== Interleukin enhancer-binding factor 3 (Ilf3) in Cricetulus griseus ==

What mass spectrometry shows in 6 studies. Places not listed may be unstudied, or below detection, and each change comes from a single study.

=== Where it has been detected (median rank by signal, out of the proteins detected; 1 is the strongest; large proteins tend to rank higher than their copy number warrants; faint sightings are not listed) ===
• CHO-K1GS cells | #160 of 4700 (1 study)
• CHO cells | #210 of 1100 (1 study)
• CHO-K1 cells | #420 of 3000 (5 studies, 150 to 500)

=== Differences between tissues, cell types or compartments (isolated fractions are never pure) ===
• Cricetulus griseus CHO-K1 cells | small extracellular vesicles vs soluble host cell protein, late death phase | quantified only in HCP late death (n=2)